**ADAR Double-stranded RNA-specific adenosine deaminase, Homo sapiens [P55265] (entries 1 to 254 of 1019)**

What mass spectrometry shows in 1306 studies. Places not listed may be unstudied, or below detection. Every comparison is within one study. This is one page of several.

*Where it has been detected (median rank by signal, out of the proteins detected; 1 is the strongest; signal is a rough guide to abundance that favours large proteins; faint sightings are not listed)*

NCI-H929 cells  rank 39 of 8500 (1 study)
D283 Med cells  rank 64 of 9600 (1 study)
RC-K8 cells  rank 100 of 7800 (1 study)
fibroblasts (Homo sapiens with Human betaherpesvirus 5)  rank 110 of 6900 (1 study)
iPSC-derived neural cells  rank 130 of 8300 (1 study)
Hep3B2.1-7 cells  rank 120 of 6600 (1 study)
Huh7 cells (Homo sapiens with MERS coronavirus)  rank 130 of 6900 (1 study)
MCF7 and T47D cells  rank 140 of 7400 (1 study)
OCI-Ly1 cells  rank 150 of 7900 (1 study)
N/TERT-1 keratinocytes  rank 140 of 6900 (1 study)
NCI-H1568 cells  rank 150 of 7200 (1 study)
iPSC-derived neuronal cells  rank 160 of 7600 (1 study)
NALM-6 cells  rank 160 of 8100 (1 study)
Huh7 cells (Homo sapiens with SARS coronavirus)  rank 150 of 6500 (1 study)
pancreatic neuroendocrine neoplasm  rank 160 of 7000 (1 study)
SNU-C5 cells (Homo sapiens with Escherichia coli)  rank 190 of 9100 (1 study)
MEL202 R625G-DEG cells  rank 180 of 7900 (1 study)
SNU-C5 cells  rank 190 of 8000 (1 study)
embryoid bodies  rank 190 of 7200 (1 study)
embryonic stem cells  rank 190 of 7100 (6 studies, 82 to 1300)
pericytes  rank 180 of 6500 (1 study)
osteosarcoma cells  rank 200 of 7100 (1 study)
cancer cell lines  rank 200 of 6900 (2 studies, 81 to 310)
JJN-3 cells  rank 220 of 8400 (1 study)
1BR3-hTERT cells  rank 210 of 7400 (1 study)
KBM-7 cells  rank 220 of 7500 (1 study)
pericytes (Homo sapiens with Severe acute respiratory syndrome coronavirus 2)  rank 210 of 6500 (1 study)
pericytes (Homo sapiens with Human immunodeficiency virus 1 with Severe acute respiratory syndrome coronavirus 2)  rank 210 of 6500 (1 study)
SF188 cells  rank 140 of 2800 (1 study)
tumor  rank 220 of 6200 (1 study)
lymphoblastoid cells  rank 170 of 3600 (2 studies, 110 to 240)
astrocytes (Homo sapiens with Human immunodeficiency virus 1 with Severe acute respiratory syndrome coronavirus 2)  rank 220 of 5600 (1 study)
HCCLM3 cells  rank 220 of 5800 (1 study)
293T cells (Homo sapiens with Severe acute respiratory syndrome coronavirus 2)  rank 260 of 7600 (1 study)
ovarian clear cell carcinoma cells  rank 230 of 6100 (1 study)
proximal tubular epithelial cells  rank 240 of 6400 (1 study)
KM12L4a cells  rank 230 of 5600 (1 study)
HaCaT cells (Homo sapiens with Human alphaherpesvirus 1)  rank 240 of 5800 (1 study)
pleura  rank 240 of 5500 (1 study)
mesangial cells  rank 270 of 6800 (1 study)
mammary xenograft tumor (Homo sapiens with Mus musculus)  rank 300 of 8100 (1 study)
RPMI-8226 cells  rank 240 of 4900 (3 studies, 79 to 610)
MD55A3 cells  rank 300 of 7700 (1 study)
A549 cells (Homo sapiens with Simian adenovirus Y25 with Severe acute respiratory syndrome coronavirus 2)  rank 280 of 6400 (1 study)
kidney tubular epithelial cells  rank 340 of 9200 (1 study)
Huh7 cells (Homo sapiens with Severe acute respiratory syndrome coronavirus 2)  rank 270 of 5900 (2 studies, 150 to 380)
astrocytes (Homo sapiens with Severe acute respiratory syndrome coronavirus 2)  rank 260 of 5600 (1 study)
RERF-LC-KJ cells  rank 200 of 3300 (1 study)
TEX cells  rank 290 of 6800 (1 study)
SNU-423 cells  rank 290 of 6600 (1 study)
THP-1 macrophages (Homo sapiens with Vaccinia virus)  rank 310 of 7200 (1 study)
giant cell tumor of bone cells  rank 310 of 7000 (1 study)
fibroblasts (Homo sapiens with Murine respirovirus)  rank 320 of 7300 (1 study)
prostate cancer cells  rank 320 of 7100 (3 studies, 280 to 720)
CHME3 cells  rank 240 of 3800 (1 study)
LS180 cells  rank 400 of 11000 (1 study)
acute myeloid leukemia cells  rank 260 of 4300 (1 study)
A549 cells (Homo sapiens with Human adenovirus C serotype 5)  rank 310 of 5600 (1 study)
stem cell-derived cerebral organoids  rank 310 of 5600 (1 study)
U1 cells (Homo sapiens with Human immunodeficiency virus 1)  rank 330 of 6400 (1 study)
SeAx cells  rank 250 of 3500 (1 study)
PL-21 cells  rank 320 of 5700 (1 study)
A549-hACE2 cells (Homo sapiens with Severe acute respiratory syndrome coronavirus 2)  rank 350 of 6700 (1 study)
iPS cells  rank 250 of 3400 (5 studies, 170 to 1500)
VCaP cells  rank 350 of 6300 (2 studies, 200 to 500)
TIG-3 cells  rank 360 of 6700 (1 study)
SCC13 cells  rank 290 of 4400 (1 study)
A549-hACE2 cells  rank 360 of 6700 (1 study)
VM-Cub-1 cells  rank 220 of 2400 (1 study)
valve interstitial cells  rank 390 of 7600 (1 study)
CD4+CCR6+ T cells  rank 320 of 5000 (1 study)
iPSC-derived astrocytes (Homo sapiens with JC polyomavirus)  rank 390 of 7600 (1 study)
K029A cells  rank 370 of 6600 (1 study)
urothelial tumoroids  rank 280 of 3800 (1 study)
HLE-B3 cells  rank 310 of 4600 (1 study)
THP-1 cells (Homo sapiens with Mycobacterium marinum)  rank 250 of 3100 (1 study)
cultured cancer cells  rank 420 of 8300 (1 study)
MOLT-4 cells  rank 350 of 5600 (2 studies, 200 to 500)
PLB-985 cells  rank 360 of 5900 (1 study)
Burkitt lymphoma tumor  rank 330 of 4900 (1 study)
LNCaP-abl cells  rank 210 of 1900 (1 study)
H9 embryonic stem cells  rank 320 of 4600 (1 study)
luminal progenitor cells  rank 370 of 5800 (1 study)
CHP-212 cells  rank 210 of 1900 (1 study)
T-ALL cells  rank 330 of 4800 (2 studies, 200 to 470)
gastric cancer cell lines  rank 420 of 7500 (1 study)
TT cells  rank 440 of 8100 (1 study)
HFFF-TERT fibroblasts  rank 400 of 6900 (2 studies, 260 to 550)
H1944 cells  rank 260 of 2700 (1 study)
JeKo-1 cells  rank 370 of 5500 (1 study)
OMM2.3 cells  rank 280 of 3300 (1 study)
MRC-5 cells (Homo sapiens with Simian adenovirus Y25 with Severe acute respiratory syndrome coronavirus 2)  rank 380 of 5900 (1 study)
OCI-AML5 cells  rank 380 of 5900 (1 study)
CD34+ hematopoietic stem/progenitor cells  rank 420 of 7000 (1 study)
hTERT RPE-1 cells  rank 420 of 7100 (3 studies, 390 to 1800)
HFFF-TERT fibroblasts (Homo sapiens with Human betaherpesvirus 5)  rank 420 of 7000 (2 studies, 250 to 590)
KMS-34 cells  rank 340 of 4700 (1 study)
BT-549 cells  rank 390 of 5900 (4 studies, 140 to 780)
SK-N-SH cells (Homo sapiens with Severe acute respiratory syndrome coronavirus 2)  rank 350 of 4600 (1 study)
HFFF-TERT fibroblasts (Homo sapiens with Vaccinia virus)  rank 430 of 6900 (2 studies, 290 to 580)
SW1710 cells  rank 260 of 2500 (1 study)
urothelial tumor cells  rank 320 of 3700 (1 study)
SKM-1 cells  rank 410 of 6000 (1 study)
SK-N-BE(2) cells (Homo sapiens with Human alphaherpesvirus 3)  rank 400 of 5600 (1 study)
Panc 10.05 cells  rank 390 of 5500 (1 study)
LM3 cells  rank 390 of 5300 (1 study)
cervical squamous cell carcinoma cells  rank 430 of 6300 (1 study)
GSC456 glioblastoma stem cells  rank 460 of 7000 (1 study)
SaOS-2 cells  rank 460 of 7000 (1 study)
OV231 cells  rank 460 of 7200 (1 study)
synovial membrane  rank 460 of 7000 (1 study)
induced hepatocytes  rank 430 of 5900 (1 study)
1411H cells  rank 260 of 2100 (1 study)
OKF6/TERT1 cells  rank 370 of 4100 (1 study)
Ewing sarcoma xenograft tumors (Homo sapiens with Mus musculus)  rank 430 of 5600 (1 study)
LNCaP AI cells  rank 470 of 6700 (1 study)
A-498 cells  rank 420 of 5300 (2 studies, 210 to 640)
testis  rank 440 of 5700 (1 study)
LS1034 cells  rank 520 of 7900 (1 study)
SIG-M5 cells  rank 450 of 5800 (1 study)
NB1 cells  rank 540 of 8300 (2 studies, 50 to 1000)
HBLAK cells  rank 290 of 2400 (1 study)
naive T cells  rank 440 of 5400 (1 study)
BPH1 cells  rank 240 of 1600 (1 study)
MDA-MB-231-LM2 cells  rank 450 of 5600 (1 study)
HFFF-TERT fibroblasts (Homo sapiens with human cytomegalovirus)  rank 460 of 5800 (1 study)
iPSC-derived cardioids  rank 410 of 4600 (1 study)
RKO cells  rank 420 of 4700 (8 studies, middle half 320 to 570)
OPM-2 cells  rank 550 of 8100 (1 study)
92-1 cells  rank 330 of 2900 (1 study)
1321N1 cells  rank 640 of 11000 (1 study)
THP-1 cells (Homo sapiens with Semliki Forest virus)  rank 440 of 4900 (1 study)
MCF7-TR cells  rank 220 of 1300 (1 study)
SW1990 cells  rank 520 of 7000 (1 study)
UT-7 cells  rank 480 of 5900 (1 study)
KYSE-270 cells  rank 570 of 8300 (1 study)
Calu-3 cells  rank 550 of 7400 (2 studies, 290 to 800)
naive pluripotent stem cells  rank 420 of 4300 (1 study)
Ewing sarcoma cells  rank 540 of 7300 (1 study)
peripheral blood mononuclear cells  rank 490 of 5900 (5 studies, 320 to 2400)
ML-2 cells  rank 490 of 5800 (1 study)
induced pluripotent stem cells  rank 540 of 7000 (20 studies, middle half 370 to 860)
SD-1 cells  rank 490 of 5700 (1 study)
iPSC-derived cardiac cells  rank 530 of 6800 (1 study)
KG-1 cells  rank 510 of 6000 (1 study)
memory T cells  rank 480 of 5500 (1 study)
osteoblasts  rank 550 of 7100 (1 study)
293T cells  rank 480 of 5400 (2 studies, 250 to 710)
MDA-MB-468 cells  rank 490 of 5600 (5 studies, 320 to 770)
SET-2 cells  rank 510 of 5900 (1 study)
MM6 cells  rank 510 of 5900 (1 study)
peripheral blood AML blasts  rank 490 of 5500 (1 study)
spleen  rank 380 of 3200 (1 study)
Kasumi-1 cells  rank 450 of 4500 (3 studies, 410 to 2800)
RS4;11 cells  rank 510 of 5800 (1 study)
ME-1 cells  rank 510 of 5800 (1 study)
EOL-1 cells  rank 520 of 5900 (1 study)
Flp-In T-REx 293 cells  rank 620 of 8300 (1 study)
bladder cancer cell lines  rank 480 of 4900 (1 study)
medulloblastoma tumor  rank 630 of 8300 (1 study)
NT2-D1 cells  rank 480 of 4800 (1 study)
nasal mucosa  rank 440 of 4000 (1 study)
Calu-3 cells (Homo sapiens with Severe acute respiratory syndrome coronavirus 2)  rank 600 of 7400 (4 studies, 180 to 950)
A673 cells  rank 540 of 5900 (2 studies, 410 to 670)
DKFZ-BT40 cells  rank 530 of 5600 (1 study)
Jurkat cells  rank 540 of 5900 (18 studies, middle half 420 to 1100)
HSMM-C3 cells  rank 450 of 4100 (1 study)
NCI-H660 cells  rank 690 of 9500 (1 study)
HMy2.C1R cells  rank 620 of 7700 (1 study)
KM12C cells  rank 590 of 6800 (1 study)
Caco-2 cells (Homo sapiens with Severe acute respiratory syndrome coronavirus 2)  rank 510 of 5100 (4 studies, 400 to 930)
RH36 cells  rank 460 of 4300 (1 study)
ALL-SIL cells  rank 410 of 3300 (1 study)
Mono-Mac-6 cells  rank 550 of 6000 (1 study)
ERα-CALUX cells  rank 490 of 4700 (1 study)
HEK293T cells (Homo sapiens with Severe acute respiratory syndrome coronavirus 2)  rank 520 of 5200 (1 study)
22Rv1 cells  rank 510 of 5100 (9 studies, middle half 360 to 900)
QBI-293 cells  rank 600 of 7000 (1 study)
metastatic pancreatic ductal adenocarcinoma tumor  rank 610 of 7000 (1 study)
pancreatic cancer cells  rank 580 of 6300 (3 studies, 130 to 800)
HEL92.1.7 cells  rank 560 of 5800 (1 study)
Expi293F cells  rank 430 of 3400 (1 study)
HK-2 cells (Homo sapiens with Severe acute respiratory syndrome coronavirus 2)  rank 480 of 4300 (1 study)
SCC-25 cells  rank 420 of 3300 (1 study)
peripheral blood leukemia cells  rank 550 of 5600 (3 studies, 460 to 610)
KM12SM cells  rank 600 of 6700 (1 study)
AC16 cells (Homo sapiens with Severe acute respiratory syndrome coronavirus 2)  rank 490 of 4400 (1 study)
DU145 cells  rank 580 of 6200 (2 studies, 470 to 690)
LP-1 cells  rank 670 of 8100 (1 study)
iPSC-derived retinal pigment epithelium  rank 640 of 7600 (1 study)
neuroblastoma cells  rank 390 of 2700 (2 studies, 250 to 520)
low-grade serous ovarian carcinoma cell lines  rank 550 of 5500 (1 study)
KG-1a cells  rank 580 of 6000 (1 study)
diffuse intrinsic pontine glioma cells  rank 380 of 2600 (1 study)
PSN1 cells  rank 700 of 8900 (1 study)
KM12 cells  rank 550 of 5500 (2 studies, 360 to 750)
craniopharyngioma  rank 450 of 3600 (1 study)
BT40 cells  rank 510 of 4600 (1 study)
tumor pericytes  rank 560 of 5600 (1 study)
HFFF2 cells  rank 620 of 6700 (1 study)
P12-ICHIKAWA cells  rank 440 of 3300 (1 study)
medulloblastoma  rank 670 of 7700 (2 studies, 610 to 730)
PNT1A cells  rank 560 of 5300 (1 study)
CD4+ CAR-T cells  rank 550 of 5100 (1 study)
iPSC-derived endothelial cells  rank 640 of 6700 (1 study)
cortical organoids  rank 540 of 4900 (4 studies, 450 to 810)
induced regulatory T cells  rank 460 of 3500 (1 study)
H4 cells  rank 560 of 5100 (1 study)
skin tumor  rank 640 of 6500 (1 study)
T-REx-293 cells  rank 660 of 7100 (2 studies, 610 to 720)
retinal pigment epithelium  rank 670 of 7100 (1 study)
SUIT-2.028 cells  rank 330 of 1700 (1 study)
Merkel cell carcinoma xenograft tumor (Homo sapiens with Mus musculus)  rank 820 of 11000 (1 study)
KARPAS-45 cells  rank 460 of 3400 (1 study)
PEO1 cells  rank 640 of 6300 (1 study)
U937 cells  rank 590 of 5400 (6 studies, 290 to 2900)
hESC-derived organoids  rank 680 of 7200 (1 study)
pluripotent stem cell-derived neurons  rank 510 of 4100 (1 study)
ovarian tumor  rank 690 of 7300 (3 studies, 520 to 1200)
A549 cells (Homo sapiens with Influenza A virus)  rank 680 of 7100 (4 studies, 200 to 1100)
SU.86.86 cells  rank 720 of 7900 (1 study)
AMO-1 cells  rank 510 of 3900 (2 studies, 200 to 820)
H1975 cells  rank 450 of 3000 (1 study)
UPMD2 cells  rank 460 of 3200 (1 study)
bone marrow plasma cells  rank 580 of 4900 (2 studies, 250 to 900)
THP-1 cells  rank 550 of 4400 (19 studies, middle half 440 to 740)
HCT116 cells  rank 590 of 5100 (34 studies, middle half 470 to 880)
SK-MEL-28 cells  rank 690 of 7000 (2 studies, 460 to 920)
CD3+ T cells  rank 460 of 3100 (1 study)
prefrontal cortex  rank 760 of 8500 (1 study)
CD4+ T cells  rank 600 of 5200 (4 studies, 280 to 960)
SUM159PT cells  rank 620 of 5600 (6 studies, 350 to 1600)
SCaBER cells  rank 620 of 5400 (1 study)
differentiated neural progenitor cells  rank 650 of 5900 (1 study)
A549-ACE2 cells (Homo sapiens with Severe acute respiratory syndrome coronavirus 2)  rank 640 of 5700 (3 studies, 160 to 1300)
SK-BR-3 cells  rank 630 of 5600 (3 studies, 150 to 1000)
breast tumor  rank 510 of 3700 (8 studies, middle half 430 to 640)
DKFZ-BT66 cells  rank 650 of 5700 (1 study)
LN-229 cells  rank 460 of 2900 (1 study)
Patu-T cells  rank 460 of 2800 (1 study)
SKOV3-IP1 cells  rank 690 of 6300 (1 study)
A549-ACE2 cells  rank 660 of 5700 (3 studies, 150 to 1400)
thymus  rank 490 of 3100 (1 study)
lung tumor  rank 610 of 4700 (5 studies, 350 to 930)
OECM-1 cells  rank 730 of 6700 (1 study)
peripheral blood leukocytes  rank 570 of 4100 (1 study)
cultured breast cell line  rank 740 of 6900 (1 study)
MNT-1 cells  rank 680 of 5800 (2 studies, 620 to 740)
metastatic tumor  rank 410 of 2100 (1 study)
HEK293T cells  rank 660 of 5300 (45 studies, middle half 460 to 970)
AML blasts  rank 690 of 5800 (2 studies, 610 to 760)
C-28/I2 cells  rank 560 of 3800 (1 study)
PEER cells  rank 530 of 3400 (1 study)
B-ALL cells  rank 390 of 1800 (1 study)